Homo sapiens Keratin, type II cuticular Hb1 (KRT81)

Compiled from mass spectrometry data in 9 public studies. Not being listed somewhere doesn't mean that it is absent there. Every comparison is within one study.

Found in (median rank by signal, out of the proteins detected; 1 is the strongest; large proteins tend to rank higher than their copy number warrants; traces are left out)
hair | no. 16 of 340 (2 studies, 4 to 28)
hair shaft | no. 27 of 440 (3 studies, 7 to 61)
skin organoid epidermis | no. 3200 of 7100 (1 study)
melanoma | no. 4500 of 7300 (1 study)
HaCaT cells | no. 6000 of 9000 (2 studies, 5800 to 6100)